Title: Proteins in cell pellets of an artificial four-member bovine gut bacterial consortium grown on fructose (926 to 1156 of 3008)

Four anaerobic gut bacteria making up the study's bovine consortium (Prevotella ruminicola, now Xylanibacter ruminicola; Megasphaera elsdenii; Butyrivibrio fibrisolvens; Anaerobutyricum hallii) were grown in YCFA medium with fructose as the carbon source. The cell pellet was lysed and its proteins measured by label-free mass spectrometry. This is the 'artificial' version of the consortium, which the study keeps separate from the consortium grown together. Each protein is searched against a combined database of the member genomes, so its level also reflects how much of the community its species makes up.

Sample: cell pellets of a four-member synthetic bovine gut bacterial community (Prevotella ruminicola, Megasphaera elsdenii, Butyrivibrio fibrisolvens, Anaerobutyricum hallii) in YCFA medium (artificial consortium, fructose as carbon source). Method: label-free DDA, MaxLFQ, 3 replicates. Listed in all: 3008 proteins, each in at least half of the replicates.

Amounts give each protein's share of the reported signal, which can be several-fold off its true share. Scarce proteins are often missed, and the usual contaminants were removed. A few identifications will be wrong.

926. methylmalonyl-CoA mutase small subunit (WP_013065548.1) from Prevotella ruminicola: 160 ppm
927. saccharopine dehydrogenase family protein (WP_013065478.1): 150 ppm
928. electron transfer flavoprotein subunit alpha/FixB family protein (AVO75103.1) from Megasphaera elsdenii: 150 ppm
929. Acetyltransferase (GNAT) family protein (SHJ06878.1) from Butyrivibrio fibrisolvens: 150 ppm
930. purine-nucleoside phosphorylase (WP_013064423.1) from Prevotella ruminicola: 150 ppm
931. oligoendopeptidase F (SHH12883.1) from Butyrivibrio fibrisolvens: 150 ppm
932. phosphoribosylaminoimidazolecarboxamide formyltransferase (AVO74668.1) from Megasphaera elsdenii: 150 ppm
933. translation initiation factor IF-3 (WP_013063391.1): 150 ppm
934. glycoside hydrolase family 43 protein (WP_013063388.1): 150 ppm
935. ribosome-associated translation inhibitor RaiA (WP_013063088.1): 150 ppm
936. peptide/nickel transport system substrate-binding protein (SHH53941.1) from Butyrivibrio fibrisolvens: 150 ppm
937. RagB/SusD family nutrient uptake outer membrane protein (WP_013064305.1) from Prevotella ruminicola: 150 ppm
938. raffinose/stachyose/melibiose transport system substrate-binding protein (SHH55323.1) from Butyrivibrio fibrisolvens: 150 ppm
939. Appr-1-p processing protein (AVO73927.1) from Megasphaera elsdenii: 150 ppm
940. guanylate kinase (SHH94296.1) from Butyrivibrio fibrisolvens: 150 ppm
941. chromosome partitioning protein, ParB family (SHI56684.1) from Butyrivibrio fibrisolvens: 150 ppm
942. 50S ribosomal protein L5 (WP_021907834.1): 150 ppm
943. NAD+ synthase (SHH43070.1) from Butyrivibrio fibrisolvens: 150 ppm
944. 1-(5-phosphoribosyl)-5-[(5-phosphoribosylamino)methylideneamino]imidazole-4-carboxamide isomerase (AVO73912.1) from Megasphaera elsdenii: 150 ppm
945. transketolase (AVO74566.1) from Megasphaera elsdenii: 150 ppm
946. glycogen/starch synthase (WP_013065385.1) from Prevotella ruminicola: 150 ppm
947. cysteine--tRNA ligase (AVO73590.1) from Megasphaera elsdenii: 150 ppm
948. glutamate--tRNA ligase (AVO73591.1) from Megasphaera elsdenii: 150 ppm
949. hypothetical protein C6362_01300 (AVO73697.1) from Megasphaera elsdenii: 150 ppm
950. Predicted acetyltransferase (SHJ06838.1) from Butyrivibrio fibrisolvens: 150 ppm
951. elongation factor G (WP_013063152.1) from Prevotella ruminicola: 150 ppm
952. hypothetical protein C6362_08510 (AVO74965.1) from Megasphaera elsdenii: 150 ppm
953. oxaloacetate decarboxylase (WP_013063508.1) from Prevotella ruminicola: 150 ppm
954. hypothetical protein SAMN02745229_01871 (SHI17607.1) from Butyrivibrio fibrisolvens: 150 ppm
955. septum formation protein Maf (WP_041385833.1) from Prevotella ruminicola: 150 ppm
956. glutamate-1-semialdehyde 2,1-aminomutase (SHI61799.1) from Butyrivibrio fibrisolvens: 150 ppm
957. D-cysteine desulfhydrase family protein (AVO74238.1) from Megasphaera elsdenii: 150 ppm
958. aspartate kinase (WP_013063559.1): 150 ppm
959. UDP-N-acetylglucosamine 1-carboxyvinyltransferase (AVO74547.1) from Megasphaera elsdenii: 150 ppm
960. DUF3127 domain-containing protein (WP_013065082.1) from Prevotella ruminicola: 150 ppm
961. TldD protein (SHH55143.1) from Butyrivibrio fibrisolvens: 150 ppm
962. indolepyruvate oxidoreductase subunit beta (WP_013063028.1): 150 ppm
963. DUF4960 domain-containing protein (WP_013063522.1): 150 ppm
964. hypothetical protein C6362_02950 (AVO73986.1) from Megasphaera elsdenii: 150 ppm
965. tryptophan synthase beta chain (SHH83840.1) from Butyrivibrio fibrisolvens: 150 ppm
966. nicotinate phosphoribosyltransferase (SHH43026.1) from Butyrivibrio fibrisolvens: 150 ppm
967. hypothetical protein SAMN02745229_03861 (SHI93598.1) from Butyrivibrio fibrisolvens: 150 ppm
968. type III pantothenate kinase (SHI28895.1) from Butyrivibrio fibrisolvens: 150 ppm
969. hypothetical protein SAMN02745229_04003 (SHJ03314.1) from Butyrivibrio fibrisolvens: 150 ppm
970. Methyltransferase domain-containing protein (SHI66880.1) from Butyrivibrio fibrisolvens: 150 ppm
971. uracil phosphoribosyltransferase (WP_033150812.1): 150 ppm
972. F0F1 ATP synthase subunit epsilon (AVO75196.1) from Megasphaera elsdenii: 150 ppm
973. NAD-dependent isocitrate dehydrogenase (AVO74156.1) from Megasphaera elsdenii: 150 ppm
974. diamine N-acetyltransferase (SHI94361.1) from Butyrivibrio fibrisolvens: 150 ppm
975. NusB antitermination factor (SHI59518.1) from Butyrivibrio fibrisolvens: 150 ppm
976. NAD(P)/FAD-dependent oxidoreductase (AVO74296.1) from Megasphaera elsdenii: 150 ppm
977. nitroreductase (AVO75424.1) from Megasphaera elsdenii: 150 ppm, seen in 2 of 3
978. Beta-lactamase superfamily domain-containing protein (SHI18556.1) from Butyrivibrio fibrisolvens: 150 ppm
979. fumarate hydratase (WP_013065116.1) from Prevotella ruminicola: 150 ppm
980. hypothetical protein SAMN02745229_03529 (SHI72715.1) from Butyrivibrio fibrisolvens: 150 ppm
981. F-type H+-transporting ATPase subunit alpha (SHI77965.1) from Butyrivibrio fibrisolvens: 150 ppm
982. hypothetical protein C6362_04190 (AVO74202.1) from Megasphaera elsdenii: 150 ppm
983. F-type H+-transporting ATPase subunit gamma (SHI53562.1) from Butyrivibrio fibrisolvens: 150 ppm
984. Cystathionine beta-lyase family protein involved in aluminum resistance (SHH88752.1) from Butyrivibrio fibrisolvens: 150 ppm
985. anthranilate synthase component 2 (SHH82946.1) from Butyrivibrio fibrisolvens: 150 ppm
986. Helix-turn-helix (SHI13530.1) from Butyrivibrio fibrisolvens: 150 ppm
987. isoprenyl transferase (WP_013064926.1) from Prevotella ruminicola: 140 ppm
988. large subunit ribosomal protein L22 (SHI27026.1) from Butyrivibrio fibrisolvens: 140 ppm
989. 50S ribosomal protein L19 (AVO75200.1) from Megasphaera elsdenii: 140 ppm
990. hypothetical protein SAMN02745229_03849 (SHI92549.1) from Butyrivibrio fibrisolvens: 140 ppm
991. fused signal recognition particle receptor (SHH47765.1) from Butyrivibrio fibrisolvens: 140 ppm
992. fumarylacetoacetate hydrolase family protein (WP_013063311.1): 140 ppm
993. SCP-2 sterol transfer family protein (SHI25876.1) from Butyrivibrio fibrisolvens: 140 ppm
994. TIGR02687 family protein (SHH92960.1) from Butyrivibrio fibrisolvens: 140 ppm, seen in 2 of 3
995. tRNA (guanine-N7-)-methyltransferase (SHI50159.1) from Butyrivibrio fibrisolvens: 140 ppm
996. glycerol-3-phosphate dehydrogenase (NAD(P)+) (SHH48863.1) from Butyrivibrio fibrisolvens: 140 ppm
997. transcription termination/antitermination protein NusA (AVO73567.1) from Megasphaera elsdenii: 140 ppm
998. 30S ribosomal protein S12 (AVO74415.1) from Megasphaera elsdenii: 140 ppm, seen in 2 of 3
999. alpha-L-arabinofuranosidase (WP_013063036.1) from Prevotella ruminicola: 140 ppm
1000. peptide chain release factor 1 (AVO74907.1) from Megasphaera elsdenii: 140 ppm
1001. PTS system, fructose-specific IIC component (SHH52696.1) from Butyrivibrio fibrisolvens: 140 ppm
1002. beta-glucosidase (SHI52903.1) from Butyrivibrio fibrisolvens: 140 ppm
1003. MaoC family dehydratase (WP_013065248.1): 140 ppm
1004. dTDP-4-amino-4,6-dideoxygalactose transaminase (SHI03810.1) from Butyrivibrio fibrisolvens: 140 ppm
1005. ribosome maturation factor RimP (AVO73568.1) from Megasphaera elsdenii: 140 ppm
1006. 30S ribosomal protein S15 (AVO75063.1) from Megasphaera elsdenii: 140 ppm
1007. MBL fold metallo-hydrolase (WP_013064392.1) from Prevotella ruminicola: 140 ppm
1008. DNA-binding response regulator, OmpR family, contains REC and winged-helix (wHTH) domain (SHH67973.1) from Butyrivibrio fibrisolvens: 140 ppm
1009. Glycerophosphoryl diester phosphodiesterase (SHI28472.1) from Butyrivibrio fibrisolvens: 140 ppm
1010. phosphoribosylaminoimidazole-succinocarboxamide synthase (SHI27696.1) from Butyrivibrio fibrisolvens: 140 ppm
1011. thiamine phosphate synthase (AVO74999.1) from Megasphaera elsdenii: 140 ppm
1012. flagellin (SHI17354.1) from Butyrivibrio fibrisolvens: 140 ppm
1013. L-arabinose isomerase (SHH70512.1) from Butyrivibrio fibrisolvens: 140 ppm
1014. hypothetical protein C6362_03295 (AVO74050.1) from Megasphaera elsdenii: 140 ppm
1015. rod shape-determining protein (WP_013064665.1): 140 ppm
1016. formate--tetrahydrofolate ligase (AVO75253.1) from Megasphaera elsdenii: 140 ppm
1017. rhamnulose-1-phosphate aldolase (SHH46559.1) from Butyrivibrio fibrisolvens: 140 ppm
1018. large conductance mechanosensitive channel (SHH47120.1) from Butyrivibrio fibrisolvens: 140 ppm
1019. 50S ribosomal protein L19 (WP_013065233.1): 140 ppm
1020. hypothetical protein SAMN02745229_02497 (SHI25965.1) from Butyrivibrio fibrisolvens: 140 ppm
1021. acetolactate decarboxylase (AVO74158.1) from Megasphaera elsdenii: 140 ppm
1022. 50S ribosomal protein L11 (WP_005345699.1): 140 ppm
1023. RNA-binding protein S1 (AVO73829.1) from Megasphaera elsdenii: 140 ppm
1024. preprotein translocase subunit YajC (AVO74868.1) from Megasphaera elsdenii: 140 ppm
1025. TonB-dependent receptor (WP_013064693.1) from Prevotella ruminicola: 140 ppm
1026. 4-diphosphocytidyl-2-C-methyl-D-erythritol kinase (SHI44098.1) from Butyrivibrio fibrisolvens: 140 ppm
1027. 2,3-bisphosphoglycerate-independent phosphoglycerate mutase (WP_013065707.1) from Prevotella ruminicola: 140 ppm
1028. glycoside hydrolase family 97 protein (WP_013065504.1) from Prevotella ruminicola: 140 ppm
1029. HD domain-containing protein (AVO74927.1) from Megasphaera elsdenii: 130 ppm
1030. two-component system, chemotaxis family, response regulator CheV (SHH82284.1) from Butyrivibrio fibrisolvens: 130 ppm
1031. AMP-binding protein (WP_013063510.1) from Prevotella ruminicola: 130 ppm
1032. acyl-CoA carboxylase subunit beta (WP_013063032.1) from Prevotella ruminicola: 130 ppm
1033. methionyl-tRNA formyltransferase (AVO75325.1) from Megasphaera elsdenii: 130 ppm
1034. NAD-dependent deacetylase (SHI05075.1) from Butyrivibrio fibrisolvens: 130 ppm
1035. RNA-binding protein (SHI23338.1) from Butyrivibrio fibrisolvens: 130 ppm
1036. crotonase (AVO74127.1) from Megasphaera elsdenii: 130 ppm
1037. adenylosuccinate synthase (AVO74201.1) from Megasphaera elsdenii: 130 ppm
1038. reactive intermediate/imine deaminase (SHI27749.1) from Butyrivibrio fibrisolvens: 130 ppm
1039. Asp-tRNA(Asn)/Glu-tRNA(Gln) amidotransferase subunit GatA (AVO75488.1) from Megasphaera elsdenii: 130 ppm
1040. peptide-methionine (S)-S-oxide reductase MsrA (WP_013065614.1) from Prevotella ruminicola: 130 ppm
1041. dihydropteroate synthase (AVO73995.1) from Megasphaera elsdenii: 130 ppm, seen in 2 of 3
1042. phosphoglucosamine mutase (WP_013063379.1): 130 ppm
1043. CDP-glycerol glycerophosphotransferase (SHI73170.1) from Butyrivibrio fibrisolvens: 130 ppm
1044. hypothetical protein SAMN02745229_00950 (SHH83816.1) from Butyrivibrio fibrisolvens: 130 ppm
1045. endoglucanase (SHH67518.1) from Butyrivibrio fibrisolvens: 130 ppm
1046. porin family protein (WP_013063730.1) from Prevotella ruminicola: 130 ppm
1047. co-chaperone GroES (WP_013064936.1): 130 ppm
1048. 3-methyl-2-oxobutanoate hydroxymethyltransferase (AVO74932.1) from Megasphaera elsdenii: 130 ppm
1049. 4Fe-4S dicluster domain-containing protein (WP_013064037.1): 130 ppm
1050. CS5D02G425100.1.cds1: 130 ppm
1051. glutathione peroxidase (AVO73945.1) from Megasphaera elsdenii: 130 ppm
1052. efflux RND transporter periplasmic adaptor subunit (AVO74981.1) from Megasphaera elsdenii: 130 ppm
1053. thiazole synthase (WP_013064977.1) from Prevotella ruminicola: 130 ppm
1054. uridine kinase (SHI90616.1) from Butyrivibrio fibrisolvens: 130 ppm
1055. 3-phosphoshikimate 1-carboxyvinyltransferase (SHI24413.1) from Butyrivibrio fibrisolvens: 130 ppm
1056. NADH:flavin oxidoreductase (WP_014015502.1) from Megasphaera elsdenii: 130 ppm
1057. capsule biosynthesis protein (WP_041385475.1) from Prevotella ruminicola: 130 ppm
1058. homocysteine S-methyltransferase (SHH46020.1) from Butyrivibrio fibrisolvens: 130 ppm
1059. dinuclear metal center protein, YbgI/SA1388 family (SHI11888.1) from Butyrivibrio fibrisolvens: 130 ppm
1060. ATP-dependent Clp endopeptidase, proteolytic subunit ClpP (AVO74806.1) from Megasphaera elsdenii: 130 ppm
1061. OmpA family protein (WP_013065620.1) from Prevotella ruminicola: 130 ppm
1062. trk system potassium uptake protein TrkA (SHH56011.1) from Butyrivibrio fibrisolvens: 130 ppm
1063. hypoxanthine phosphoribosyltransferase (WP_013062998.1): 130 ppm
1064. TonB-dependent receptor (WP_013064696.1) from Prevotella ruminicola: 130 ppm
1065. DUF4494 domain-containing protein (WP_013065229.1) from Prevotella ruminicola: 130 ppm
1066. adenylosuccinate lyase (SHI11301.1) from Butyrivibrio fibrisolvens: 130 ppm
1067. dipeptidase D (SHI11573.1) from Butyrivibrio fibrisolvens: 130 ppm
1068. DNA-binding response regulator, LytR/AlgR family (SHH41264.1) from Butyrivibrio fibrisolvens: 130 ppm
1069. alcohol dehydrogenase (AVO74918.1) from Megasphaera elsdenii: 130 ppm
1070. Glycosyl hydrolases family 43 (SHH04335.1) from Butyrivibrio fibrisolvens: 130 ppm
1071. copper amine oxidase N-terminal domain-containing protein (AVO74487.1) from Megasphaera elsdenii: 130 ppm
1072. starch synthase (SHH94175.1) from Butyrivibrio fibrisolvens: 130 ppm
1073. hypothetical protein SAMN02745229_00543 (SHH48091.1) from Butyrivibrio fibrisolvens: 130 ppm
1074. oligoendopeptidase, M3 family (SHH12656.1) from Butyrivibrio fibrisolvens: 130 ppm
1075. DUF47 family protein (WP_014015838.1): 130 ppm
1076. DNA polymerase-3 subunit beta (SHI56194.1) from Butyrivibrio fibrisolvens: 130 ppm
1077. hypothetical protein SAMN02745229_02067 (SHI20554.1) from Butyrivibrio fibrisolvens: 130 ppm
1078. 5-dehydro-4-deoxy-D-glucuronate isomerase (WP_041385854.1) from Prevotella ruminicola: 130 ppm
1079. NADH peroxidase (WP_013064684.1): 130 ppm
1080. DNA ligase (NAD+) (SHI15155.1) from Butyrivibrio fibrisolvens: 130 ppm
1081. hypothetical protein (WP_013063102.1) from Prevotella ruminicola: 130 ppm
1082. flotillin (SHH13428.1) from Butyrivibrio fibrisolvens: 130 ppm
1083. indolepyruvate ferredoxin oxidoreductase beta subunit (SHI24461.1) from Butyrivibrio fibrisolvens: 130 ppm
1084. GDSL-like Lipase/Acylhydrolase family protein (SHI21789.1) from Butyrivibrio fibrisolvens: 130 ppm
1085. alpha-L-rhamnosidase (SHH90082.1) from Butyrivibrio fibrisolvens: 130 ppm, seen in 2 of 3
1086. helix-turn-helix domain-containing protein (WP_013063601.1): 120 ppm
1087. ribose 5-phosphate isomerase B (WP_013064281.1): 120 ppm
1088. UDP-N-acetylmuramoyl-L-alanine--D-glutamate ligase (AVO74787.1) from Megasphaera elsdenii: 120 ppm, seen in 2 of 3
1089. DNA-binding response regulator, OmpR family, contains REC and winged-helix (wHTH) domain (SHI90496.1) from Butyrivibrio fibrisolvens: 120 ppm
1090. carbohydrate diacid regulator (SHI29155.1) from Butyrivibrio fibrisolvens: 120 ppm
1091. Predicted phospholipase, patatin/cPLA2 family (SHI82355.1) from Butyrivibrio fibrisolvens: 120 ppm
1092. amino acid ABC transporter ATP-binding protein (AVO75220.1) from Megasphaera elsdenii: 120 ppm
1093. 30S ribosome-binding factor RbfA (AVO73563.1) from Megasphaera elsdenii: 120 ppm
1094. hydrolase (AVO74150.1) from Megasphaera elsdenii: 120 ppm
1095. methionyl aminopeptidase (SHI29034.1) from Butyrivibrio fibrisolvens: 120 ppm
1096. 3-oxoacyl-[acyl-carrier-protein] reductase (AVO73764.1) from Megasphaera elsdenii: 120 ppm
1097. aminotransferase class I/II-fold pyridoxal phosphate-dependent enzyme (WP_014016428.1) from Megasphaera elsdenii: 120 ppm
1098. NAD-dependent protein deacylase (AVO74926.1) from Megasphaera elsdenii: 120 ppm
1099. pyridoxamine 5-phosphate oxidase (AVO75386.1) from Megasphaera elsdenii: 120 ppm
1100. AsnC family transcriptional regulator (WP_013064402.1): 120 ppm
1101. exodeoxyribonuclease-3 (SHJ09866.1) from Butyrivibrio fibrisolvens: 120 ppm
1102. SCP-2 sterol transfer family protein (SHI69501.1) from Butyrivibrio fibrisolvens: 120 ppm
1103. molecular chaperone GrpE (SHI20792.1) from Butyrivibrio fibrisolvens: 120 ppm
1104. 50S ribosomal protein L6 (WP_013064742.1): 120 ppm
1105. RNA-binding protein (AVO73875.1) from Megasphaera elsdenii: 120 ppm
1106. 2-oxoacid:acceptor oxidoreductase subunit alpha (WP_041386837.1) from Prevotella ruminicola: 120 ppm
1107. UDP-glucuronate 4-epimerase (SHI31401.1) from Butyrivibrio fibrisolvens: 120 ppm
1108. oligopeptide transport system ATP-binding protein (SHH12756.1) from Butyrivibrio fibrisolvens: 120 ppm
1109. serine O-acetyltransferase (SHI72841.1) from Butyrivibrio fibrisolvens: 120 ppm
1110. tagaturonate reductase (SHJ03046.1) from Butyrivibrio fibrisolvens: 120 ppm
1111. XRE family transcriptional regulator (AVO75565.1) from Megasphaera elsdenii: 120 ppm
1112. electron transfer flavoprotein subunit beta/FixA family protein (WP_021906452.1) from Anaerobutyricum hallii: 120 ppm
1113. polar amino acid transport system ATP-binding protein (SHJ01426.1) from Butyrivibrio fibrisolvens: 120 ppm
1114. single-stranded DNA-binding protein (AVO74233.1) from Megasphaera elsdenii: 120 ppm
1115. alpha-galactosidase (SHI18686.1) from Butyrivibrio fibrisolvens: 120 ppm
1116. redox-sensing transcriptional repressor Rex (AVO74599.1) from Megasphaera elsdenii: 120 ppm
1117. ABC-2 type transport system ATP-binding protein (SHI91550.1) from Butyrivibrio fibrisolvens: 120 ppm
1118. diaminopimelate epimerase (SHI92164.1) from Butyrivibrio fibrisolvens: 120 ppm
1119. L-glyceraldehyde 3-phosphate reductase (SHI22471.1) from Butyrivibrio fibrisolvens: 120 ppm
1120. alpha-D-xyloside xylohydrolase (SHI29708.1) from Butyrivibrio fibrisolvens: 120 ppm
1121. starch phosphorylase (SHI69635.1) from Butyrivibrio fibrisolvens: 120 ppm
1122. phosphoribosylamine--glycine ligase (WP_013063155.1) from Prevotella ruminicola: 120 ppm
1123. serine acetyltransferase (WP_013063536.1): 120 ppm
1124. L-threonylcarbamoyladenylate synthase (SHI04569.1) from Butyrivibrio fibrisolvens: 120 ppm
1125. chromosome partitioning protein (SHI56639.1) from Butyrivibrio fibrisolvens: 120 ppm
1126. Endo-1,4-beta-xylanase, GH35 family (SHH85849.1) from Butyrivibrio fibrisolvens: 120 ppm
1127. F-type H+-transporting ATPase subunit b (SHI77997.1) from Butyrivibrio fibrisolvens: 120 ppm
1128. iron-containing alcohol dehydrogenase (AVO74012.1) from Megasphaera elsdenii: 120 ppm
1129. beta-glucosidase (SHH58513.1) from Butyrivibrio fibrisolvens: 120 ppm
1130. 30S ribosomal protein S20 (AVO75238.1) from Megasphaera elsdenii: 120 ppm
1131. transcriptional pleiotropic repressor (SHI15672.1) from Butyrivibrio fibrisolvens: 120 ppm
1132. serine dehydratase subunit alpha family protein (AVO74031.1) from Megasphaera elsdenii: 120 ppm
1133. glutamine-hydrolyzing GMP synthase (AVO73682.1) from Megasphaera elsdenii: 120 ppm
1134. phenylalanyl-tRNA synthetase beta subunit (SHI24501.1) from Butyrivibrio fibrisolvens: 120 ppm
1135. Polysaccharide deacetylase (SHH90525.1) from Butyrivibrio fibrisolvens: 120 ppm
1136. DNA gyrase subunit A (SHI56021.1) from Butyrivibrio fibrisolvens: 120 ppm
1137. Cof-type HAD-IIB family hydrolase (AVO75250.1) from Megasphaera elsdenii: 120 ppm
1138. transcriptional regulator, DeoR family (SHH52618.1) from Butyrivibrio fibrisolvens: 120 ppm
1139. 5-(carboxyamino)imidazole ribonucleotide mutase (SHI46494.1) from Butyrivibrio fibrisolvens: 120 ppm
1140. dihydroxy-acid dehydratase (SHH02919.1) from Butyrivibrio fibrisolvens: 120 ppm
1141. sporulation protein (AVO74198.1) from Megasphaera elsdenii: 120 ppm
1142. ADP-ribose pyrophosphatase YjhB, NUDIX family (SHH84454.1) from Butyrivibrio fibrisolvens: 120 ppm
1143. SDR family oxidoreductase (WP_013064615.1): 120 ppm
1144. peptidylprolyl isomerase (WP_080517151.1): 120 ppm
1145. cyclase (SHH82384.1) from Butyrivibrio fibrisolvens: 120 ppm
1146. phospho-sugar mutase (WP_013065481.1): 120 ppm
1147. DNA topoisomerase-1 (SHI15689.1) from Butyrivibrio fibrisolvens: 120 ppm
1148. 3-deoxy-8-phosphooctulonate synthase (AVO73778.1) from Megasphaera elsdenii: 120 ppm
1149. Phosphorylase superfamily protein (SHJ06930.1) from Butyrivibrio fibrisolvens: 120 ppm
1150. hypothetical protein SAMN02745229_01676 (SHI15130.1) from Butyrivibrio fibrisolvens: 120 ppm
1151. hypothetical protein SAMN02745229_00099 (SHH05355.1) from Butyrivibrio fibrisolvens: 120 ppm
1152. phosphate starvation-inducible protein PhoH (SHH03514.1) from Butyrivibrio fibrisolvens: 120 ppm
1153. dTDP-4-amino-4,6-dideoxygalactose transaminase (SHI31071.1) from Butyrivibrio fibrisolvens: 120 ppm
1154. argininosuccinate synthase (SHI25432.1) from Butyrivibrio fibrisolvens: 120 ppm
1155. ATP phosphoribosyltransferase regulatory subunit (SHI23198.1) from Butyrivibrio fibrisolvens: 120 ppm
1156. ribosome assembly RNA-binding protein YhbY (AVO75024.1) from Megasphaera elsdenii: 120 ppm